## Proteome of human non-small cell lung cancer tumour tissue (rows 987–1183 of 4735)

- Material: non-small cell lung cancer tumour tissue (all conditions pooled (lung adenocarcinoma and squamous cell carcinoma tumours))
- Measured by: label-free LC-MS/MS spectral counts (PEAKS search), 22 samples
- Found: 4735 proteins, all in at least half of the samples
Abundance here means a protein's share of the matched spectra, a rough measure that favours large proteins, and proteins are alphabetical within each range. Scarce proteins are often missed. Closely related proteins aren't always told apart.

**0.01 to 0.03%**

| Gene | Accession | Name |
| --- | --- | --- |
| ABCC1 | P33527 | Multidrug resistance-associated protein 1 |
| ABHD10 | Q9NUJ1 | Palmitoyl-protein thioesterase ABHD10, mitochondrial |
| ABHD14B | Q96IU4 | Putative protein-lysine deacylase ABHD14B |
| ACADM | P11310 | Medium-chain specific acyl-CoA dehydrogenase, mitochondrial |
| ACP1 | P24666 | Low molecular weight phosphotyrosine protein phosphatase |
| ACSL4 | O60488 | Long-chain-fatty-acid--CoA ligase 4 |
| ADAM10 | O14672 | Disintegrin and metalloproteinase domain-containing protein 10 |
| AGR2 | O95994 | Anterior gradient protein 2 homolog |
| AK1 | P00568 | Adenylate kinase isoenzyme 1 |
| AK3 | Q9UIJ7 | GTP:AMP phosphotransferase AK3, mitochondrial |
| AKR1C3 | P42330 | Aldo-keto reductase family 1 member C3 |
| AKR7A2 | O43488 | Aflatoxin B1 aldehyde reductase member 2 |
| ALAD | P13716 | Delta-aminolevulinic acid dehydratase |
| ALDH3A2 | P51648 | Aldehyde dehydrogenase family 3 member A2 |
| ALOX5 | P09917 | Polyunsaturated fatty acid 5-lipoxygenase |
| ANXA7 | P20073 | Annexin A7 |
| AP1G1 | O43747 | AP-1 complex subunit gamma-1 |
| AP2M1 | Q96CW1 | AP-2 complex subunit mu |
| ARFGEF2 | Q9Y6D5 | Brefeldin A-inhibited guanine nucleotide-exchange protein 2 |
| ARL8A | Q96BM9 | ADP-ribosylation factor-like protein 8A |
| ARPC1A | Q92747 | Actin-related protein 2/3 complex subunit 1A |
| ASS1 | P00966 | Argininosuccinate synthase |
| ATAD3A | Q9NVI7 | ATPase family AAA domain-containing protein 3A |
| AZGP1 | P25311 | Zinc-alpha-2-glycoprotein |
| BLMH | Q13867 | Bleomycin hydrolase |
| BLVRA | P53004 | Biliverdin reductase A |
| C2 | P06681 | Complement C2 |
| C8A | P07357 | Complement component C8 alpha chain |
| C8B | P07358 | Complement component C8 beta chain |
| CACYBP | Q9HB71 | Calcyclin-binding protein |
| CAPRIN1 | Q14444 | Caprin-1 |
| CASP1 | P29466 | Caspase-1 |
| CD14 | P08571 | Monocyte differentiation antigen CD14 |
| CDC5L | Q99459 | Cell division cycle 5-like protein |
| CLIP1 | P30622 | CAP-Gly domain-containing linker protein 1 |
| CNP | P09543 | 2',3'-cyclic-nucleotide 3'-phosphodiesterase |
| CNPY2 | Q9Y2B0 | Protein canopy homolog 2 |
| COL18A1 | P39060 | Collagen alpha-1(XVIII) chain |
| COL3A1 | P02461 | Collagen alpha-1(III) chain |
| COLGALT1 | Q8NBJ5 | Procollagen galactosyltransferase 1 |
| CPNE1 | Q99829 | Copine-1 |
| CRK | P46108 | Adapter molecule crk |
| DCPS | Q96C86 | m7GpppX diphosphatase |
| DLST | P36957 | Dihydrolipoyllysine-residue succinyltransferase component of 2-oxoglutarate dehydrogenase complex, mitochondrial |
| DNAJA1 | P31689 | DnaJ homolog subfamily A member 1 |
| DPP7 | Q9UHL4 | Dipeptidyl peptidase 2 |
| DSG2 | Q14126 | Desmoglein-2 |
| DYNC1LI2 | O43237 | Cytoplasmic dynein 1 light intermediate chain 2 |
| EFEMP2 | O95967 | EGF-containing fibulin-like extracellular matrix protein 2 |
| EIF3E | P60228 | Eukaryotic translation initiation factor 3 subunit E |
| EIF4A2 | Q14240 | Eukaryotic initiation factor 4A-II |
| EIF5 | P55010 | Eukaryotic translation initiation factor 5 |
| EML2 | O95834 | Echinoderm microtubule-associated protein-like 2 |
| ERLIN2 | O94905 | Erlin-2 |
| EXOC4 | Q96A65 | Exocyst complex component 4 |
| FAF2 | Q96CS3 | FAS-associated factor 2 |
| FAM98B | Q52LJ0 | Protein FAM98B |
| FARSA | Q9Y285 | Phenylalanine--tRNA ligase alpha subunit |
| FKBP15 | Q5T1M5 | FK506-binding protein 15 |
| FKBP5 | Q13451 | Peptidyl-prolyl cis-trans isomerase FKBP5 |
| FLOT2 | Q14254 | Flotillin-2 |
| FMNL1 | O95466 | Formin-like protein 1 |
| FTH1 | P02794 | Ferritin heavy chain |
| FUBP3 | Q96I24 | Far upstream element-binding protein 3 |
| GALM | Q96C23 | Galactose mutarotase |
| GALNT2 | Q10471 | Polypeptide N-acetylgalactosaminyltransferase 2 |
| GATD3 | P0DPI2 | Glutamine amidotransferase-like class 1 domain-containing protein 3, mitochondrial |
| GET3 | O43681 | ATPase GET3 |
| GGT5 | P36269 | Glutathione hydrolase 5 proenzyme |
| GIMAP4 | Q9NUV9 | GTPase IMAP family member 4 |
| GLOD4 | Q9HC38 | Glyoxalase domain-containing protein 4 |
| GNAS | P63092 | Guanine nucleotide-binding protein G(s) subunit alpha isoforms short |
| GNB1 | P62873 | Guanine nucleotide-binding protein G(I)/G(S)/G(T) subunit beta-1 |
| GOLGA2 | Q08379 | Golgin subfamily A member 2 |
| GORASP2 | Q9H8Y8 | Golgi reassembly-stacking protein 2 |
| GRIPAP1 | Q4V328 | GRIP1-associated protein 1 |
| GSPT1 | P15170 | Eukaryotic peptide chain release factor GTP-binding subunit ERF3A |
| GSS | P48637 | Glutathione synthetase |
| GSTK1 | Q9Y2Q3 | Glutathione S-transferase kappa 1 |
| HADH | Q16836 | Hydroxyacyl-coenzyme A dehydrogenase, mitochondrial |
| HIBADH | P31937 | 3-hydroxyisobutyrate dehydrogenase, mitochondrial |
| HSDL2 | Q6YN16 | Hydroxysteroid dehydrogenase-like protein 2 |
| IDH3A | P50213 | Isocitrate dehydrogenase [NAD] subunit alpha, mitochondrial |
| IPO9 | Q96P70 | Importin-9 |
| ITGA1 | P56199 | Integrin alpha-1 |
| ITGA6 | P23229 | Integrin alpha-6 |
| IVD | P26440 | Isovaleryl-CoA dehydrogenase, mitochondrial |
| KPNA6 | O60684 | Importin subunit alpha-7 |
| KRT2 | P35908 | Keratin, type II cytoskeletal 2 epidermal |
| LANCL1 | O43813 | Glutathione S-transferase LANCL1 |
| LIMA1 | Q9UHB6 | LIM domain and actin-binding protein 1 |
| LIMS1 | P48059 | LIM and senescent cell antigen-like-containing domain protein 1 |
| LNPEP | Q9UIQ6 | Leucyl-cystinyl aminopeptidase |
| LRRC59 | Q96AG4 | Leucine-rich repeat-containing protein 59 |
| LSP1 | P33241 | Lymphocyte-specific protein 1 |
| MAN2B1 | O00754 | Lysosomal alpha-mannosidase |
| MANF | P55145 | Mesencephalic astrocyte-derived neurotrophic factor |
| METAP1 | P53582 | Methionine aminopeptidase 1 |
| MLEC | Q14165 | Malectin |
| MPST | P25325 | 3-mercaptopyruvate sulfurtransferase |
| MTCH2 | Q9Y6C9 | Mitochondrial carrier homolog 2 |
| MUC5B | Q9HC84 | Mucin-5B |
| MXRA5 | Q9NR99 | Matrix-remodeling-associated protein 5 |
| MYH14 | Q7Z406 | Myosin-14 |
| NAE1 | Q13564 | NEDD8-activating enzyme E1 regulatory subunit |
| NCBP1 | Q09161 | Nuclear cap-binding protein subunit 1 |
| NCLN | Q969V3 | BOS complex subunit NCLN |
| NFKB1 | P19838 | Nuclear factor NF-kappa-B p105 subunit |
| NHERF1 | O14745 | Na(+)/H(+) exchange regulatory cofactor NHE-RF1 |
| NIPSNAP1 | Q9BPW8 | Protein NipSnap homolog 1 |
| NME2 | P22392 | Nucleoside diphosphate kinase B |
| NMT1 | P30419 | Glycylpeptide N-tetradecanoyltransferase 1 |
| NNMT | P40261 | Nicotinamide N-methyltransferase |
| NUP133 | Q8WUM0 | Nuclear pore complex protein Nup133 |
| NUP210 | Q8TEM1 | Nuclear pore membrane glycoprotein 210 |
| OAT | P04181 | Ornithine aminotransferase, mitochondrial |
| P4HA2 | O15460 | Prolyl 4-hydroxylase subunit alpha-2 |
| PACSIN2 | Q9UNF0 | Protein kinase C and casein kinase substrate in neurons protein 2 |
| PAFAH1B2 | P68402 | Platelet-activating factor acetylhydrolase IB subunit alpha2 |
| PAFAH1B3 | Q15102 | Platelet-activating factor acetylhydrolase IB subunit alpha1 |
| PALM2AKAP2 | Q9Y2D5 | PALM2-AKAP2 fusion protein |
| PARP14 | Q460N5 | Protein mono-ADP-ribosyltransferase PARP14 |
| PC | P11498 | Pyruvate carboxylase, mitochondrial |
| PCOLCE | Q15113 | Procollagen C-endopeptidase enhancer 1 |
| PDCD4 | Q53EL6 | Programmed cell death protein 4 |
| PDLIM3 | Q53GG5 | PDZ and LIM domain protein 3 |
| PDS5A | Q29RF7 | Sister chromatid cohesion protein PDS5 homolog A |
| PFKM | P08237 | ATP-dependent 6-phosphofructokinase, muscle type |
| PGM3 | O95394 | Phosphoacetylglucosamine mutase |
| PLAA | Q9Y263 | Phospholipase A-2-activating protein |
| PLCG2 | P16885 | 1-phosphatidylinositol 4,5-bisphosphate phosphodiesterase gamma-2 |
| PLOD3 | O60568 | Multifunctional procollagen lysine hydroxylase and glycosyltransferase LH3 |
| PPP2R2A | P63151 | Serine/threonine-protein phosphatase 2A 55 kDa regulatory subunit B alpha isoform |
| PPP5C | P53041 | Serine/threonine-protein phosphatase 5 |
| PRPS2 | P11908 | Ribose-phosphate pyrophosphokinase 2 |
| PRRC2C | Q9Y520 | Protein PRRC2C |
| PSMA3 | P25788 | Proteasome subunit alpha type-3 |
| PSMD7 | P51665 | 26S proteasome non-ATPase regulatory subunit 7 |
| PTGIS | Q16647 | Prostacyclin synthase |
| PTPN1 | P18031 | Tyrosine-protein phosphatase non-receptor type 1 |
| PTPN11 | Q06124 | Tyrosine-protein phosphatase non-receptor type 11 |
| PYCARD | Q9ULZ3 | Apoptosis-associated speck-like protein containing a CARD |
| RAB11B | Q15907 | Ras-related protein Rab-11B |
| RAB1B | Q9H0U4 | Ras-related protein Rab-1B |
| RANGAP1 | P46060 | Ran GTPase-activating protein 1 |
| RBM25 | P49756 | RNA-binding protein 25 |
| RBM8A | Q9Y5S9 | RNA-binding protein 8A |
| RCN3 | Q96D15 | Reticulocalbin-3 |
| RPL9 | P32969 | Large ribosomal subunit protein uL6 |
| RPS10 | P46783 | Small ribosomal subunit protein eS10 |
| RPS27A | P62979 | Ubiquitin-ribosomal protein eS31 fusion protein |
| RPS5 | P46782 | Small ribosomal subunit protein uS7 |
| RPS8 | P62241 | Small ribosomal subunit protein eS8 |
| SAR1A | Q9NR31 | Small COPII coat GTPase SAR1A |
| SCCPDH | Q8NBX0 | Saccharopine dehydrogenase-like oxidoreductase |
| SEC63 | Q9UGP8 | Translocation protein SEC63 homolog |
| SEPTIN6 | Q14141 | Septin-6 |
| SERPINB5 | P36952 | Serpin B5 |
| SERPIND1 | P05546 | Heparin cofactor 2 |
| SH3BP1 | Q9Y3L3 | SH3 domain-binding protein 1 |
| SKIC3 | Q6PGP7 | Superkiller complex protein 3 |
| SLC25A13 | Q9UJS0 | Electrogenic aspartate/glutamate antiporter SLC25A13, mitochondrial |
| SLC25A4 | P12235 | ADP/ATP translocase 1 |
| SLC2A1 | P11166 | Solute carrier family 2, facilitated glucose transporter member 1 |
| SMC1A | Q14683 | Structural maintenance of chromosomes protein 1A |
| SNRNP70 | P08621 | U1 small nuclear ribonucleoprotein 70 kDa |
| SNRPA1 | P09661 | U2 small nuclear ribonucleoprotein A' |
| SNX1 | Q13596 | Sorting nexin-1 |
| SNX5 | Q9Y5X3 | Sorting nexin-5 |
| SNX6 | Q9UNH7 | Sorting nexin-6 |
| SNX9 | Q9Y5X1 | Sorting nexin-9 |
| SRI | P30626 | Sorcin |
| SRP54 | P61011 | Signal recognition particle subunit SRP54 |
| SRPRB | Q9Y5M8 | Signal recognition particle receptor subunit beta |
| SRSF1 | Q07955 | Serine/arginine-rich splicing factor 1 |
| SVIL | O95425 | Supervillin |
| SWAP70 | Q9UH65 | Switch-associated protein 70 |
| SYK | P43405 | Tyrosine-protein kinase SYK |
| TBL1XR1 | Q9BZK7 | F-box-like/WD repeat-containing protein TBL1XR1 |
| TBL2 | Q9Y4P3 | Transducin beta-like protein 2 |
| TBXAS1 | P24557 | Thromboxane-A synthase |
| TFG | Q92734 | Protein TFG |
| TGFB1I1 | O43294 | Transforming growth factor beta-1-induced transcript 1 protein |
| THRAP3 | Q9Y2W1 | Thyroid hormone receptor-associated protein 3 |
| TM9SF3 | Q9HD45 | Transmembrane 9 superfamily member 3 |
| TOM1 | O60784 | Target of Myb1 membrane trafficking protein |
| TOR1AIP1 | Q5JTV8 | Torsin-1A-interacting protein 1 |
| TUBA1A | Q71U36 | Tubulin alpha-1A chain |
| TXNDC17 | Q9BRA2 | Thioredoxin domain-containing protein 17 |
| UBE2I | P63279 | SUMO-conjugating enzyme UBC9 |
| UBE2L3 | P68036 | Ubiquitin-conjugating enzyme E2 L3 |
| UNC45A | Q9H3U1 | Protein unc-45 homolog A |
| USP15 | Q9Y4E8 | Ubiquitin carboxyl-terminal hydrolase 15 |
| VTN | P04004 | Vitronectin |
| WASHC2A/WASHC2C | Q641Q2 | WASH complex subunit 2A |
| XRN2 | Q9H0D6 | 5'-3' exoribonuclease 2 |
| YBX3 | P16989 | Y-box-binding protein 3 |